SPAC2C4.04c (UPF0538 protein C2C4.04c) in Schizosaccharomyces pombe

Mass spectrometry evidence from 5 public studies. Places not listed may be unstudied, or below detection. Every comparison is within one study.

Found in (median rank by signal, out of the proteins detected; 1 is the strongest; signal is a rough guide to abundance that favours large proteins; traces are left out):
- cultured cells: #1000 of 2400 (3 studies, 710 to 1500)

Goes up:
- thiamine (3 h, slp1 repression) vs no thiamine (3 h), in fission yeast p41-nmt1:slp1 cells grown in EMM: 2.7-fold (n=4)
- thiamine (4 h, slp1 repression) vs 0 h, in fission yeast p41-nmt1:slp1 cells grown in EMM: 2.3-fold (n=4)
- thiamine (5 h, slp1 repression) vs 0 h, in fission yeast p41-nmt1:slp1 cells grown in EMM: 2-fold (n=4)
- phosphate starvation for 12 h vs phosphate-replete medium, in culture medium of Schizosaccharomyces pombe cells grown in defined synthetic medium for 12 h: 4.9-fold (n=3)

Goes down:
- phosphate-free medium for 12 h vs before starvation, in Schizosaccharomyces pombe whole-cell lysates: 1.3-fold
- phosphate-free medium for 24 h vs before starvation, in Schizosaccharomyces pombe whole-cell lysates: 1.3-fold